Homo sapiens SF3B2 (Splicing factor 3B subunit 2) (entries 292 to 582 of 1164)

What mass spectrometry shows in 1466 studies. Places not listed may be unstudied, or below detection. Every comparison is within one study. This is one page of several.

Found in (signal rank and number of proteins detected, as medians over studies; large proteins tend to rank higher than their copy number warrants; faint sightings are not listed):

  SK-BR-3 cells  #420 of 5600 (3 studies, 360 to 1100)
  RCC4 cells  #450 of 6300 (1 study)
  OV81.2 cells  #480 of 7200 (1 study)
  iPSC-derived astrocytes (Homo sapiens with JC polyomavirus)  #500 of 7600 (1 study)
  fibroblasts (Homo sapiens with human cytomegalovirus)  #460 of 6600 (1 study)
  brain organoids (Homo sapiens with Oropouche virus)  #420 of 5200 (1 study)
  HFE cells  #240 of 1700 (1 study)
  AML cells  #440 of 5800 (4 studies, 200 to 530)
  HPNE cells  #400 of 4900 (1 study)
  iPSC-derived myoblasts  #440 of 5700 (1 study)
  iPS cells  #330 of 3400 (5 studies, 240 to 640)
  NCI-H1650 cells  #340 of 3300 (1 study)
  induced hepatocytes  #440 of 5900 (1 study)
  A375R cells  #440 of 5600 (1 study)
  pericytes  #470 of 6500 (1 study)
  SK-MEL-147 cells  #520 of 8000 (1 study)
  CD3+ T cells  #330 of 3100 (1 study)
  HEK293 Flp-In cells  #540 of 8400 (1 study)
  naive T cells  #430 of 5400 (1 study)
  LX-2 cells  #500 of 7300 (2 studies, 400 to 610)
  CHME3 cells  #360 of 3800 (1 study)
  Merkel cell carcinoma xenograft tumor (Homo sapiens with Mus musculus)  #610 of 11000 (1 study)
  UM-UC-3 cells  #380 of 4100 (2 studies, 300 to 460)
  bone marrow plasma cells  #420 of 4900 (2 studies, 240 to 590)
  trophectoderm stem cells  #320 of 3000 (1 study)
  luminal progenitor cells  #450 of 5800 (1 study)
  NCI-H23 cells  #440 of 5400 (2 studies, 320 to 560)
  melanoma  #510 of 7300 (3 studies, 490 to 1100)
  MIA PaCa-2 cells  #420 of 5100 (13 studies, middle half 390 to 560)
  MRC-5 cells  #410 of 4700 (2 studies, 380 to 440)
  endothelial colony forming cells  #550 of 8300 (1 study)
  K562 cells  #460 of 5900 (23 studies, middle half 310 to 550)
  MKL-1 cells (Homo sapiens with Merkel cell polyomavirus)  #380 of 3900 (1 study)
  Ewing sarcoma cells  #520 of 7300 (1 study)
  hematopoietic stem cells  #360 of 3500 (1 study)
  imBMEP-A cells  #360 of 3500 (1 study)
  low-grade serous ovarian carcinoma cell lines  #450 of 5500 (1 study)
  MV4-11 cells  #480 of 6300 (6 studies, 380 to 940)
  NLF cells  #370 of 3600 (1 study)
  PC-3 cells  #470 of 5800 (10 studies, middle half 420 to 620)
  lung tumor  #420 of 4700 (5 studies, 260 to 1300)
  cerebral organoids  #450 of 5400 (9 studies, middle half 390 to 580)
  LS174T cells  #420 of 4700 (2 studies, 370 to 480)
  H9 embryonic stem cells  #420 of 4600 (1 study)
  MDA-MB-231 cells  #400 of 4100 (40 studies, middle half 260 to 550)
  SaOS-2 cells  #520 of 7000 (1 study)
  nasal mucosa  #390 of 4000 (1 study)
  kidney tubular epithelial cells  #600 of 9200 (1 study)
  H441 cells  #540 of 7600 (3 studies, 230 to 670)
  Huh1 cells  #480 of 5900 (2 studies, 330 to 630)
  OCI-AML3 cells  #410 of 4300 (3 studies, 330 to 830)
  THP-1 cells  #420 of 4400 (20 studies, middle half 310 to 490)
  HD-MB03 cells  #420 of 4300 (2 studies, 350 to 480)
  MDA-MB-436 cells  #260 of 1600 (1 study)
  RPMI-8226 cells  #440 of 4900 (3 studies, 270 to 470)
  QBI-293 cells  #530 of 7000 (1 study)
  LNCaP cells  #450 of 5000 (8 studies, middle half 370 to 560)
  iPSC-derived cardiac cells  #530 of 6800 (1 study)
  SW1710 cells  #320 of 2500 (1 study)
  NCI-H1975 cells  #480 of 5500 (2 studies, 290 to 660)
  HCT-15 cells  #490 of 5900 (2 studies, 64 to 920)
  H1688 cells  #300 of 2200 (1 study)
  A673 cells  #500 of 5900 (2 studies, 350 to 640)
  HSC-6 cells  #370 of 3200 (1 study)
  SiHa cells (Homo sapiens with Human papillomavirus type 16)  #410 of 3900 (1 study)
  bone marrow leukemic blasts  #300 of 2200 (1 study)
  fibroblasts  #490 of 5700 (6 studies, 260 to 830)
  NUGC cells  #310 of 2200 (1 study)
  Panc 10.05 cells  #480 of 5500 (1 study)
  Flp-In 293 cells  #570 of 7700 (1 study)
  C1R cells  #310 of 2200 (1 study)
  iPSC-derived cortical neurons  #490 of 5500 (2 studies, 480 to 500)
  92-1 cells  #360 of 2900 (1 study)
  NB1 cells  #600 of 8300 (2 studies, 550 to 660)
  brainstem organoids  #360 of 3000 (1 study)
  AMO-1 cells  #420 of 3900 (2 studies, 300 to 550)
  activated CD4+ T cells  #390 of 3400 (1 study)
  THP-1 cells (Homo sapiens with Semliki Forest virus)  #480 of 4900 (1 study)
  MCF7-TR cells  #240 of 1300 (1 study)
  skin tumor  #550 of 6500 (1 study)
  MNT-1 cells  #520 of 5800 (2 studies, 250 to 780)
  SK-MEL-2 cells  #550 of 6600 (1 study)
  liver sinusoidal endothelial cells  #560 of 6800 (1 study)
  HEK293A cells  #450 of 4400 (1 study)
  ACHN cells  #400 of 3400 (1 study)
  DLD-1 cells  #420 of 3800 (9 studies, middle half 380 to 550)
  HEK293T cells (Homo sapiens with Severe acute respiratory syndrome coronavirus 2)  #500 of 5200 (1 study)
  BxPC-3 cells  #400 of 3300 (3 studies, 400 to 420)
  MKN cells  #330 of 2200 (1 study)
  glioblastoma stem cells  #380 of 2900 (2 studies, 300 to 460)
  BE(2)-C cells  #520 of 5400 (2 studies, 410 to 620)
  NT2-D1 cells  #490 of 4800 (1 study)
  internal thoracic artery endothelial cells  #380 of 3000 (1 study)
  iPSC-derived cardiomyocyte differentiation culture  #460 of 4400 (1 study)
  induced regulatory T cells  #420 of 3500 (1 study)
  H1792 cells  #380 of 2900 (1 study)
  osteoblasts  #600 of 7100 (1 study)
  HCC827 cells  #480 of 4500 (2 studies, 460 to 490)
  cultured breast cell line  #590 of 6900 (1 study)
  DU145 cells  #560 of 6200 (2 studies, 520 to 600)
  occipital artery  #460 of 4200 (1 study)
  endothelial cells  #370 of 2700 (2 studies, 300 to 430)
  cortical organoids  #500 of 4800 (5 studies, 140 to 1100)
  LGG275 astrocytoma cells  #520 of 5300 (1 study)
  MOLM-13 cells  #500 of 4800 (4 studies, 360 to 690)
  SUIT-2.028 cells  #300 of 1700 (1 study)
  medulloblastoma tumor  #660 of 8300 (1 study)
  frontal lobe  #400 of 3000 (1 study)
  mobilized peripheral blood CD34+ cells  #660 of 8300 (1 study)
  A549 cells (Homo sapiens with Influenza B virus)  #530 of 5300 (1 study)
  HT-1080 cells  #520 of 5000 (5 studies, 180 to 1200)
  JHOC-5 cells  #610 of 6900 (2 studies, 390 to 820)
  RPTEC/TERT1 cells  #420 of 3300 (2 studies, 380 to 470)
  trophoblast stem cells  #530 of 5200 (2 studies, 360 to 700)
  craniopharyngioma  #440 of 3600 (1 study)
  OVCAR-8 cells  #580 of 6000 (3 studies, 290 to 1100)
  U251 cells  #550 of 5400 (3 studies, 350 to 650)
  ABC-1 cells  #430 of 3300 (1 study)
  kidney tubulointerstitium  #620 of 6800 (1 study)
  HaCaT cells  #430 of 3200 (8 studies, middle half 390 to 530)
  HEL cells  #560 of 5500 (1 study)
  midbrain organoids  #500 of 4400 (2 studies, 440 to 560)
  SUP-T1 cells  #390 of 2700 (2 studies, 250 to 540)
  Panc-1 cells  #560 of 5300 (9 studies, middle half 420 to 720)
  2102Ep cells  #430 of 3200 (1 study)
  VL-17A cells  #600 of 6100 (1 study)
  lymphoblastoid cells  #460 of 3600 (2 studies, 340 to 580)
  A549 cells (Homo sapiens with Severe acute respiratory syndrome coronavirus 2)  #490 of 4100 (4 studies, 340 to 910)
  VM-Cub-1 cells  #380 of 2400 (1 study)
  THP-1 macrophages  #480 of 4000 (10 studies, middle half 390 to 680)
  LUHMES cells  #530 of 4700 (2 studies, 410 to 650)
  ovarian carcinoma  #510 of 4400 (1 study)
  leukemic stem/progenitor cells  #690 of 7800 (1 study)
  iPSC-derived astrocytes  #640 of 6800 (4 studies, 530 to 750)
  KM12SM cells  #640 of 6700 (1 study)
  N/TERT keratinocytes  #540 of 4700 (1 study)
  SUIT-2 cells  #380 of 2300 (2 studies, 300 to 450)
  JSQ-3 cells  #450 of 3300 (1 study)
  head and neck squamous cell carcinoma tumor  #750 of 9200 (1 study)
  induced neurons  #600 of 5900 (5 studies, 460 to 1200)
  BLM cells  #690 of 7700 (1 study)
  cholangiocytes  #690 of 7500 (1 study)
  HT-29 cells  #670 of 7100 (6 studies, 320 to 850)
  ARPE-19 cells  #650 of 6600 (2 studies, 290 to 1000)
  LPS141 cells  #650 of 6600 (1 study)
  hTERT RPE-1 cells  #680 of 7100 (3 studies, 250 to 820)
  NCI-H2030 cells  #600 of 5600 (2 studies, 580 to 630)
  Ramos cells  #540 of 4500 (5 studies, 370 to 860)
  T24 cells  #540 of 4400 (4 studies, 260 to 620)
  UPMM3 cells  #470 of 3200 (1 study)
  HBEC3-KT cells  #560 of 4600 (1 study)
  enteroids  #660 of 6300 (1 study)
  brain endothelial cells  #770 of 8500 (1 study)
  SK-HEP-1 cells  #500 of 3600 (1 study)
  H4 cells  #600 of 5100 (1 study)
  PL45 cells  #420 of 2500 (1 study)
  colorectal adenoma  #600 of 5200 (2 studies, 420 to 790)
  naive B cells  #480 of 3300 (2 studies, 380 to 570)
  H1975 cells  #460 of 3000 (1 study)
  chronic lymphocytic leukemia cells  #520 of 3800 (3 studies, 220 to 520)
  Ishikawa cells  #620 of 5400 (2 studies, 280 to 960)
  HFFF2 cells  #690 of 6700 (1 study)
  OE33 cells  #570 of 4600 (2 studies, 320 to 830)
  SK-N-BE(2) cells  #690 of 6600 (2 studies, 180 to 1200)
  Capan-2 cells  #420 of 2400 (3 studies, 340 to 540)
  kidney endothelial cells  #800 of 8500 (1 study)
  patient-derived glioblastoma cells  #550 of 4100 (1 study)
  AsPC-1 cells  #550 of 4000 (3 studies, 370 to 580)
  T cells  #530 of 3700 (7 studies, 310 to 1200)
  ChiPS4 cells  #540 of 3900 (1 study)
  HUVEC  #680 of 6000 (7 studies, 360 to 860)
  HFFF2 cells (Homo sapiens with Human betaherpesvirus 5)  #720 of 6800 (1 study)
  ES-2 cells  #610 of 4800 (1 study)
  embryo  #300 of 1200 (1 study)
  ovarian tumor  #760 of 7300 (3 studies, 350 to 870)
  colon organoids  #510 of 3300 (3 studies, 480 to 630)
  brain microvascular endothelial cells  #620 of 4900 (5 studies, 520 to 800)
  endometrium  #560 of 4000 (1 study)
  SK-OV-3 cells  #520 of 3400 (6 studies, 120 to 800)
  UMRC-2 cells  #440 of 2400 (1 study)
  metastatic pancreatic ductal adenocarcinoma tumor  #750 of 7000 (1 study)
  IGROV1 cells  #650 of 5200 (1 study)
  cardiac organoids  #660 of 5200 (2 studies, 80 to 1200)
  dermal lymphatic endothelial cells  #620 of 4600 (1 study)
  HPAC cells  #450 of 2400 (3 studies, 320 to 590)
  KM12C cells  #750 of 6800 (1 study)
  MCF10A cells  #540 of 3400 (11 studies, middle half 450 to 710)
  THP-1 cells (Homo sapiens with Mycobacterium marinum)  #510 of 3100 (1 study)
  iPSC-derived midbrain progenitor cells  #750 of 6700 (1 study)
  OCI cells  #490 of 2900 (1 study)
  BT40 cells  #630 of 4600 (1 study)
  HPAF-II cells  #480 of 2700 (3 studies, 420 to 550)
  astrocytes  #580 of 4000 (3 studies, 370 to 580)
  aortic smooth muscle cells  #670 of 5300 (1 study)
  retinal pigment epithelium  #790 of 7100 (1 study)
  synovial fibroblasts  #600 of 4100 (2 studies, 250 to 940)
  RT-112 cells  #480 of 2600 (2 studies, 420 to 530)
  UPMD2 cells  #530 of 3200 (1 study)
  BT-20 cells  #730 of 6000 (2 studies, 270 to 1200)
  monocytes  #520 of 3000 (3 studies, 270 to 800)
  OVSAHO cells  #670 of 5000 (1 study)
  PC-3 and PC-3M cells  #490 of 2600 (1 study)
  hepatic progenitor cells  #550 of 3400 (1 study)
  SCC61 cells  #550 of 3300 (1 study)
  U-87 MG cells  #690 of 5200 (4 studies, 400 to 1200)
  RPE1 cells  #530 of 3000 (5 studies, 340 to 1100)
  lung airway cells  #370 of 1500 (1 study)
  CD8+ T cells  #470 of 2400 (4 studies, 380 to 600)
  lung endothelial cells  #890 of 8500 (1 study)
  HK-2 cells  #660 of 4600 (2 studies, 470 to 840)
  hCMEC/D3 cells  #720 of 5500 (2 studies)
  HBLAK cells  #480 of 2400 (1 study)
  SU-DIPGXIII cells  #500 of 2600 (1 study)
  LN-18 cells  #460 of 2300 (1 study)
  HPDE cells  #490 of 2500 (1 study)
  breast tumor  #600 of 3700 (8 studies, middle half 480 to 720)
  intermediate monocytes  #630 of 4100 (1 study)
  iPSC-derived neural stem cells (Homo sapiens with Dengue virus)  #380 of 1500 (1 study)
  bone marrow mesenchymal stem cells  #730 of 5500 (2 studies, 320 to 1100)
  outer foreskin  #240 of 600 (1 study)
  SW1463 cells  #920 of 8600 (1 study)
  umbilical vein endothelial cells  #640 of 4100 (6 studies, 210 to 840)
  inner foreskin  #240 of 580 (1 study)
  HepAD38 cells  #660 of 4400 (1 study)
  oral squamous cell carcinoma  #670 of 4600 (1 study)
  iPSC-derived endothelial cells  #820 of 6700 (1 study)
  honeycomb cyst airway  #600 of 3500 (1 study)
  cardiac microtissue  #580 of 3300 (1 study)
  T47D cells  #660 of 4300 (8 studies, middle half 210 to 730)
  aortic endothelial cells  #790 of 6100 (2 studies, 670 to 920)
  bone marrow  #630 of 3800 (2 studies, 540 to 720)
  iPSC-derived neural stem cells  #390 of 1500 (1 study)
  skin-derived mast cells  #650 of 4100 (1 study)
  patient-derived tumoroids  #830 of 6600 (1 study)
  choroid plexus organoids  #810 of 6300 (1 study)
  endometrial organoids  #330 of 1100 (1 study)
  SK-MEL-239 cells  #700 of 4700 (1 study)
  ECRF24 cells  #600 of 3300 (1 study)
  hepatic stellate cells  #830 of 6400 (1 study)
  SK-N-BE(2)-C cells  #720 of 4700 (1 study)
  H1299 cells  #890 of 7300 (3 studies, 450 to 1700)
  Caki-2 cells  #480 of 2100 (2 studies, 430 to 530)
  SNU-387 cells  #840 of 6300 (2 studies, 730 to 950)
  kidney organoids  #660 of 3800 (2 studies, 550 to 770)
  epidermis  #530 of 2400 (2 studies, 210 to 850)
  SCC-25 cells  #620 of 3300 (1 study)
  iPSC-derived cardiomyocytes  #740 of 4600 (8 studies, middle half 360 to 810)
  cardiac endothelial cells  #1000 of 8400 (1 study)
  liver endothelial cells  #1000 of 8400 (1 study)
  glioblastoma cells  #770 of 5000 (6 studies, 200 to 1300)
  colon  #720 of 4300 (8 studies, middle half 590 to 830)
  KURAMOCHI cells  #780 of 5100 (1 study)
  IMR-32 cells  #620 of 3200 (1 study)
  UPMM2 cells  #600 of 3000 (1 study)
  maternal-fetal contact region  #380 of 1200 (1 study)
  melanoma tumor  #570 of 2700 (1 study)
  AGS cells  #800 of 5300 (3 studies, 340 to 840)
  A549-ACE2 cells (Homo sapiens with Severe acute respiratory syndrome-related coronavirus)  #840 of 5700 (1 study)
  CFPAC-1 cells  #520 of 2200 (2 studies, 470 to 570)
  pancreatic β-like cell spheroids  #540 of 2400 (1 study)
  liver spheroids  #860 of 5900 (1 study)
  cancer-associated fibroblasts  #920 of 6700 (2 studies, 440 to 1400)
  BEAS-2B cells  #560 of 2500 (3 studies, 380 to 1100)
  B cells  #610 of 2900 (3 studies, 250 to 1700)
  intrahepatic cholangiocarcinoma cell lines  #580 of 2700 (1 study)
  granulosa cells  #720 of 4000 (4 studies, 550 to 1100)
  mesangial cells  #940 of 6800 (1 study)
  small airway  #590 of 2600 (1 study)
  prostate cancer organoids  #970 of 7100 (1 study)
  blood outgrowth endothelial cells  #1100 of 8300 (1 study)
  pancreatic duct-like organoids  #830 of 5200 (2 studies, 420 to 1200)
  pancreas  #690 of 3600 (6 studies, 340 to 1100)
  H4 neuroglioma cells  #680 of 3500 (1 study)
  iPSC-derived neurons  #960 of 6800 (6 studies, 420 to 1800)
  Huh7 xenograft tumor (Homo sapiens with Mus musculus)  #770 of 4400 (1 study)
  triple-negative breast cancer cells  #560 of 2300 (1 study)
  skeletal muscle organoids  #360 of 920 (1 study)
  brain  #890 of 5700 (2 studies, 390 to 1400)
  thyroid gland  #740 of 4000 (3 studies, 670 to 790)
  pancreatic tumor epithelium  #660 of 3200 (1 study)
  transplanted colon organoids  #810 of 4700 (1 study)
  Hs 766T cells  #580 of 2400 (2 studies, 560 to 590)
  low-density neutrophils  #680 of 3200 (1 study)
  bronchial epithelial cells (Homo sapiens with Severe acute respiratory syndrome-related coronavirus)  #870 of 5400 (1 study)
  skin fibroblasts  #760 of 4100 (9 studies, middle half 380 to 1300)
  pancreatic islets  #810 of 4700 (3 studies, 410 to 930)
  CaOV3 cells  #850 of 5000 (1 study)
  kidney tubules  #840 of 5000 (1 study)
  A431 cells  #940 of 6200 (4 studies, 240 to 1900)
  mesenchymal stem cells  #830 of 4800 (4 studies, 270 to 1700)
  MO3.13 cells  #520 of 1800 (4 studies, 160 to 1300)